== PBANKA_0917900 26S protease regulatory subunit 6A, putative in Plasmodium berghei ==

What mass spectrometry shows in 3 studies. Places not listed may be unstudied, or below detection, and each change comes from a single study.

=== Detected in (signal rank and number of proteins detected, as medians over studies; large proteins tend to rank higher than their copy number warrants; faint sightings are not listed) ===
zygotes: no. 220 of 1200 (1 study)
schizonts: no. 1000 of 1800 (1 study)

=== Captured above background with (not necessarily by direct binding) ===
mCherry-PP1c pull-down vs wild-type control pull-down — anti-RFP pull-downs from Plasmodium berghei ANKA gametocytes — 2.4× (n=5)